## LAMTOR3, Ragulator complex protein LAMTOR3 in Bos taurus

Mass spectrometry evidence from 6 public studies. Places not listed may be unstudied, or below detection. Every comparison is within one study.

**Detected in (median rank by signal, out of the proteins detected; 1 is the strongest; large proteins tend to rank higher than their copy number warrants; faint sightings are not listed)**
- anterior pituitary — no. 1400 of 3800 (1 study)
- 4-6 cell embryo — no. 1100 of 1600 (1 study)
- granulosa cells — no. 1800 of 4100 (1 study)
- rumen epithelium — no. 1700 of 3000 (1 study)
- kidney — no. 2900 of 5200 (1 study)

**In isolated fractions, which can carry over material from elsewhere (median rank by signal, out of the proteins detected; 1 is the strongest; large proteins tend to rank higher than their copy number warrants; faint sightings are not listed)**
- rod outer segments, membranes — no. 580 of 2900 (1 study)